## F-box-like/WD repeat-containing protein TBL1X (Tbl1x), Mus musculus [Q9QXE7]

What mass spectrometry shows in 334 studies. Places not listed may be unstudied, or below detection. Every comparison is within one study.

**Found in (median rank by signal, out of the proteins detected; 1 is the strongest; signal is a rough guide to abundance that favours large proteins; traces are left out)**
  spermatogonia | #970 of 7300 (1 study)
  spermatocytes | #1000 of 7000 (1 study)
  iKras PDAC cells | #930 of 5100 (1 study)
  retinal progenitor cells | #900 of 4700 (1 study)
  lymph node T cells | #1200 of 7000 (1 study)
  posterior presomitic mesoderm | #1300 of 7400 (1 study)
  somites | #1300 of 7500 (1 study)
  activated splenocytes | #1100 of 5000 (1 study)
  blood progenitor cells | #1400 of 8300 (1 study)
  anterior presomitic mesoderm | #1400 of 7500 (1 study)
  spinal cord stem cell cultures | #1200 of 4900 (1 study)
  liver sinusoidal endothelial cells | #1400 of 6500 (1 study)
  cortical thymic epithelial cells | #920 of 2900 (1 study)
  kidney medullary cells | #1100 of 4200 (1 study)
  head | #1300 of 5800 (1 study)
  bone marrow pro/pre-B cells | #1100 of 4200 (1 study)
  lung fibroblasts | #1600 of 7100 (1 study)
  neocortex | #1300 of 5100 (1 study)
  preMegE bone marrow progenitors | #1200 of 4200 (1 study)
  MutuDC cells | #1500 of 6400 (1 study)
  muscle satellite cells | #1000 of 2700 (1 study)
  embryo | #1500 of 5700 (1 study)
  preCFU-E bone marrow progenitors | #1300 of 4400 (1 study)
  B cells | #1700 of 6800 (2 studies, 1500 to 1900)
  Pfa1 cells | #1300 of 4100 (1 study)
  Th2 cells | #1800 of 7200 (2 studies, 1600 to 1900)
  mammary tumor cells | #1100 of 2700 (1 study)
  lung adenocarcinoma cells | #1600 of 5500 (1 study)
  pericytes | #1600 of 5000 (1 study)
  N9 microglia | #1800 of 6300 (1 study)
  kidney glomerulus | #2100 of 8800 (1 study)
  mIMCD-3 cells | #1600 of 5100 (2 studies, 1300 to 2000)
  LLC cells | #1700 of 5500 (1 study)
  T cells | #1800 of 6100 (3 studies, 1200 to 2000)
  glomerular endothelial cells | #1500 of 4000 (1 study)
  microglia | #1900 of 6300 (7 studies, 1200 to 3400)
  tenocytes | #1900 of 6200 (1 study)
  kidney tubules | #1800 of 5600 (1 study)
  KP-1 cells | #1500 of 3600 (1 study)
  mesangial cells | #1400 of 3500 (1 study)
  embryo head | #2100 of 7400 (1 study)
  round spermatids | #2100 of 7000 (1 study)
  cortical astrocytes | #2000 of 6500 (1 study)
  hematopoietic progenitor cells | #2000 of 6600 (1 study)
  ovary | #2100 of 6900 (2 studies, 2000 to 2200)
  neuroblastoma tumor | #2300 of 8200 (2 studies, 1700 to 3000)
  fibroblasts | #2000 of 6400 (2 studies, 1700 to 2400)
  liver endothelial cells | #1600 of 4100 (1 study)
  Hoxb8-FL cells | #1300 of 2600 (1 study)
  embryonic fibroblasts | #2100 of 6400 (21 studies, middle half 1800 to 2600)
  MH22a cells | #2100 of 6300 (1 study)
  B16-F10 cells | #2300 of 7400 (1 study)
  embryonic stem cells | #1900 of 5100 (18 studies, middle half 1700 to 2600)
  gastruloids | #1900 of 5000 (1 study)
  small cell lung cancer cells | #2100 of 5700 (1 study)
  thymus | #2500 of 7800 (3 studies, 1500 to 4000)
  spinal cord macrophages | #2600 of 8400 (1 study)
  hepatoma cells | #2600 of 8600 (1 study)
  visceral adipose tissue | #2200 of 6300 (2 studies, 1700 to 2800)
  pre-B cells | #1600 of 3000 (2 studies, 1400 to 1700)
  neural stem cells | #1800 of 4000 (3 studies, 1400 to 1900)
  lung tumor-derived cells | #1200 of 1800 (1 study)
  NIH-3T3 cells | #2200 of 5700 (5 studies, 1400 to 4600)
  CD8+ T cells | #2400 of 6700 (11 studies, middle half 1900 to 3300)
  CD4+ T cells | #2400 of 6600 (8 studies, middle half 1200 to 2700)
  ML-1 cells | #2500 of 7000 (1 study)
  IMG microglial cells | #2600 of 7700 (2 studies, 2300 to 2900)
  Hoxb8 progenitor cells | #2100 of 4800 (1 study)
  naive CD8+ T cells | #2100 of 4700 (2 studies, 1200 to 2900)
  forebrain excitatory neurons | #2100 of 4700 (1 study)
  neural progenitor cells | #2100 of 4600 (2 studies, 830 to 3300)
  Ba/F3 cells | #2200 of 4900 (3 studies, 1500 to 3400)
  KPK cells | #1900 of 3700 (1 study)
  NSC-34 cells | #2500 of 6300 (1 study)
  cultured microglia | #2600 of 7000 (1 study)
  thoracic aorta | #2800 of 7900 (1 study)
  colon (Mus musculus with Citrobacter rodentium) | #2100 of 4700 (1 study)
  activated B cells | #2800 of 7800 (2 studies, 2200 to 3300)
  spleen B cells | #2400 of 5900 (2 studies, 1900 to 2900)
  inhibitory forebrain neurons | #1900 of 3800 (1 study)
  bone marrow inflammatory monocytes | #2600 of 6700 (1 study)
  subcutaneous adipose tissue | #2500 of 6200 (2 studies, 2100 to 2900)
  lung tumor | #2300 of 5000 (2 studies, 1400 to 3100)
  reprogrammed hepatocytes | #2000 of 3800 (1 study)
  brown adipose tissue | #2600 of 6300 (2 studies, 1600 to 3500)
  gonadal adipose tissue | #2600 of 6400 (1 study)
  gastric epithelial cells | #2200 of 4400 (1 study)
  large intestine | #2800 of 7300 (1 study)
  primary myoblasts | #2300 of 5000 (2 studies, 1500 to 3200)
  pancreatic cancer cells | #2800 of 7100 (1 study)
  AML12 cells | #2100 of 4100 (3 studies, 1400 to 2700)
  NCU10K cells | #2000 of 3600 (1 study)
  pancreatic islets | #2900 of 7200 (4 studies, 2600 to 4400)
  C2C12 cells | #2700 of 6100 (2 studies, 2300 to 3000)
  pancreatic epithelial cells | #2500 of 5400 (1 study)
  peritoneal macrophages | #2800 of 6800 (1 study)
  muscle stem cells | #2600 of 5900 (2 studies, 2300 to 3000)
  MIN6 cells | #2600 of 5600 (2 studies, 1700 to 3500)
  skin fibroblasts | #2500 of 5400 (1 study)
  podocytes | #2600 of 5500 (2 studies, 1600 to 3500)
  retina | #2600 of 5400 (6 studies, 2400 to 3100)
  granulosa cells | #2000 of 3200 (1 study)
  cecum | #2300 of 4200 (1 study)
  neural retina | #2800 of 6200 (2 studies, 2600 to 3000)
  bEnd.3 cells | #2600 of 5300 (2 studies, 2200 to 3000)
  glomerulus | #2300 of 4200 (1 study)
  GT1-7 cells | #2200 of 3700 (1 study)
  liver-recruited macrophages | #2500 of 4600 (1 study)
  immortalized macrophages | #2600 of 4900 (1 study)
  B16 cells | #2800 of 5600 (1 study)
  cytotoxic T cells | #3000 of 6600 (5 studies, 2300 to 3700)
  LM3 cells | #2800 of 5800 (1 study)
  BV-2 cells | #2900 of 6200 (3 studies, 2500 to 3400)
  skeletal muscle | #2800 of 5600 (2 studies, 1600 to 4000)
  colon epithelial cells | #3100 of 6800 (3 studies, 1500 to 4300)
  pancreatic cancer organoids | #2700 of 5100 (1 study)
  intestine | #3300 of 7600 (3 studies, 1800 to 4600)
  astrocytes | #3100 of 6800 (2 studies, 2800 to 3400)
  striatum | #3100 of 6500 (5 studies, 2900 to 4200)
  epididymal white adipose tissue | #2600 of 4800 (3 studies, 2400 to 3600)
  spleen T cells | #2200 of 3300 (1 study)
  stomach | #3400 of 7700 (3 studies, 2900 to 4100)
  RAW264.7 cells | #2800 of 5100 (2 studies, 2100 to 3400)
  prefrontal cortex | #2800 of 5100 (1 study)
  alveolar type 2 cells | #2400 of 3700 (1 study)
  cerebral cortex | #3300 of 6700 (4 studies, 2100 to 4400)
  aorta | #2700 of 4600 (2 studies, 2500 to 2900)
  Hepa 1-6 cells | #3600 of 7800 (1 study)
  heart | #3200 of 6000 (2 studies, 2900 to 3400)
  dorsal root ganglion | #3900 of 8800 (2 studies, 2900 to 4900)
  natural killer cells | #2800 of 4600 (2 studies, 2700 to 2900)
  calvarial osteoblasts | #2900 of 4800 (1 study)
  CLU177 cells | #2700 of 4100 (1 study)
  cortical cultures (Mus musculus with Human alphaherpesvirus 1) | #2700 of 4100 (1 study)
  cortico-hippocampal neurons | #2600 of 4000 (1 study)
  testis | #3600 of 7200 (3 studies, 2000 to 4300)
  diaphragm | #3300 of 6100 (1 study)
  intestinal organoids | #3100 of 5300 (2 studies, 2400 to 3800)
  spleen | #3900 of 8100 (7 studies, 2800 to 4900)
  subcutaneous white adipose tissue | #3600 of 7100 (2 studies, 2800 to 4500)
  bone marrow-derived macrophages | #3600 of 7100 (4 studies, 1700 to 4500)
  lung | #3700 of 7000 (7 studies, 1500 to 5000)
  cortical cultures | #2900 of 4200 (1 study)
  cortical neurons (Mus musculus with West Nile virus) | #3100 of 4800 (1 study)
  glomeruli | #4400 of 9700 (1 study)
  pluripotent stem cells | #3800 of 7000 (1 study)
  hippocampus | #3200 of 5000 (4 studies, 2500 to 4700)
  cerebellum | #3700 of 6700 (4 studies, 2600 to 4600)
  cortical neurons | #3500 of 5800 (6 studies, 2600 to 5200)
  colon | #4200 of 8200 (4 studies, 2700 to 4900)
  liver | #3800 of 6800 (15 studies, middle half 3600 to 4700)
  kidney | #3800 of 6600 (11 studies, middle half 3100 to 3800)
  right atrium | #3500 of 5500 (2 studies, 3400 to 3500)
  midbrain | #3400 of 5100 (1 study)
  spinal cord | #3500 of 5400 (2 studies, 2300 to 4600)
  forebrain | #4100 of 7600 (1 study)
  intestinal epithelial cells | #4100 of 7300 (1 study)
  cardiac outflow tract | #3800 of 6200 (1 study)
  Neuro-2a cells | #4100 of 7200 (2 studies, 3400 to 4800)
  AML cells | #3600 of 5600 (1 study)
  cancer-associated fibroblasts | #3600 of 5500 (1 study)
  bone marrow | #4200 of 7600 (2 studies, 3800 to 4600)
  adipose tissue | #3900 of 6500 (1 study)
  brain | #4100 of 6900 (13 studies, middle half 3400 to 4800)
  MEF cells | #3500 of 5100 (1 study)
  left atrium | #3600 of 5500 (1 study)
  brain endothelial cells | #4200 of 7200 (1 study)
  preosteoclasts | #3700 of 5600 (1 study)
  splenic red pulp macrophages | #4100 of 6400 (1 study)
  embryonic cerebral cortex | #4000 of 6200 (2 studies, 3200 to 4900)
  hypothalamus | #4100 of 6000 (3 studies, 2200 to 4600)
  pancreas | #4600 of 7400 (2 studies, 4400 to 4800)
  γδT17 cells | #4200 of 6100 (1 study)
  forearm bone | #4300 of 6400 (1 study)
  colon epithelium (Mus musculus with Citrobacter rodentium) | #4400 of 6300 (1 study)
  thalamus | #5500 of 8800 (1 study)
  hippocampal neurons | #5300 of 8000 (1 study)
  primary neurons | #5700 of 9200 (1 study)

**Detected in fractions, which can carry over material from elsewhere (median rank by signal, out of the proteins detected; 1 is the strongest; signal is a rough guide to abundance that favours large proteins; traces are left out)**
  C2C12 cells, nucleus | #440 of 5800 (1 study)
  RAW264.7 cells, phagosomes | #440 of 2800 (1 study)
  embryonic fibroblasts, chromatin gradient fraction 4 | #490 of 1900 (1 study)
  embryonic stem cells, nuclear extract | #870 of 3800 (1 study)
  early differentiated embryonic stem cells, chromatin | #930 of 4200 (1 study)
  pancreatic cancer cells, culture medium | #820 of 2800 (1 study)
  brain, nucleus | #910 of 3100 (1 study)
  epiblast stem cells, chromatin | #1100 of 4000 (1 study)
  brain microvessels, microvascular fragments | #2000 of 9100 (1 study)
  embryonic stem cells, chromatin | #1900 of 7900 (1 study)

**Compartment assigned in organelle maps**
  nucleus | liver

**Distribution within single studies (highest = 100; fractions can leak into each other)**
  microglia 100, cultured microglia 20, BV-2 cells 19
  gonadal adipose tissue 100, large intestine 98, subcutaneous white adipose tissue 94, stomach 71, down to heart 30

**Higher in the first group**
  trametinib plus nintedanib (3 days) vs untreated [secreted proteins in concentrated culture supernatant of mouse 9091 pancreatic cancer cells]: 2.6x (n=3)
  trametinib plus nintedanib (7 days) vs untreated [secreted proteins in concentrated culture supernatant of mouse 9091 pancreatic cancer cells]: 3.1x (n=3)
  wild-type C. rodentium-attached cells (6 dpi) vs uninfected [EpCAM+ colonic epithelial cells sorted from distal colon of C57BL/6 mice]: 1.4x (n=3)
  CRM12 C. rodentium-attached cells (6 dpi) vs uninfected [EpCAM+ colonic epithelial cells sorted from distal colon of C57BL/6 mice]: 1.5x (n=3)
  72 h vs 0 h [mouse embryonic stem cell-derived gastruloids]: 1.5x (n=3)
  96 h vs 0 h [mouse embryonic stem cell-derived gastruloids]: 1.7x (n=3)
  120 h vs 0 h [mouse embryonic stem cell-derived gastruloids]: 1.8x (n=3)
  heterozygous Chchd10 mutant knock-in vs wild type [heart tissue of mice]: 1.4x (n=4)
  high-fat diet-induced obesity vs chow-fed control [inguinal white adipose tissue of adult male C57BL/6J mice]: 2.2x (n=5)
  NHWD870 (4 mg/kg, 3 weeks) vs untreated [testis of six-week-old male C57 mice]: 1.3x (n=3)

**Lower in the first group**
  day 3 vs day 0 of reprogramming, wild-type [mouse embryonic fibroblasts and early iPSC colonies during reprogramming with Yamanaka factors]: 1.8x (n=3)
  day 3 vs day 0 of reprogramming, CYLD-deficient [mouse embryonic fibroblasts and early iPSC colonies during reprogramming with Yamanaka factors]: 1.5x (n=3)
  day 4 neutrophils vs day 0 progenitors, control cells [neutrophils differentiated from mouse Hoxb8 cells for 4 days vs mouse Hoxb8 cell-derived progenitors, before differentiation]: 1.8x (n=3)
  LPS (6 h) vs untreated, in MARCKS knockout cells [immortalized mouse macrophages with CRISPR MARCKS knockout]: 1.6x (n=3)
  4 weeks vs 1 week of age [kidney of C57BL/6J mice]: 2x (n=10)
  E15.5 vs E14 [neocortex lysate of CD-1 mice]: 1.6x (n=3)
  beta-cell Vps41 knockout vs floxed control [pancreatic islets of female mice]: 1.5x (n=3)
  ERK inhibitor (24 h) vs DMSO [primary myoblasts isolated from mouse gastrocnemius muscle and expanded in culture]: 1.8x (n=3)
  zygotene vs leptotene spermatocytes [sorted male germ cells from mouse testis]: 1.7x (n=3)
  cold (5 °C) vs thermoneutral (30 °C), 3 weeks [subcutaneous white adipose tissue of male C57BL/6J mice]: 1.6x (n=5)

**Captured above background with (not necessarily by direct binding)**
  Twinkle-K320E-APEX2 vs empty vector [APEX2 proximity-labelling streptavidin pull-downs from mouse C2C12 myoblasts]: quantified only in K320E-APEX2 (n=3)
  MECP2 BioID pull-down vs luciferase BioID control [BioID streptavidin pull-downs from cultured mouse cortical neurons]: 2.7x (n=3)
  anti-GR pull-down vs IgG pull-down, in wild-type cells [anti-GR ChIP pull-downs from mouse embryonic fibroblasts]: quantified only in wild-type GR (n=3)
  BirA*-LSD1 pull-down vs BirA*-NLS, retinoic acid for 24 h [streptavidin pull-downs from mouse embryonic stem cells stably expressing BirA* fusion proteins]: 2.6x (n=4)
  emGFP-RBM15 pull-down (doxycycline-induced) vs uninduced control pull-down [anti-GFP pull-downs from nuclear extracts of mouse embryonic stem cells carrying inducible emGFP-RBM15]: 3.8x (n=2)
  biotin-labelled p300 proximity pull-down vs no-biotin control [streptavidin pull-downs from mouse embryonic stem cells expressing a p300 proximity-labelling fusion]: 92x (n=6)
  biotin-labelled p300 proximity pull-down vs no-biotin control [streptavidin pull-downs from mouse gastruloids expressing a p300 proximity-labelling fusion]: 3.8x (n=3)

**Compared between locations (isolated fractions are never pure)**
  kidney vs liver, ZT4 [Mus musculus nuclear extract]: 1.7x lower (n=3)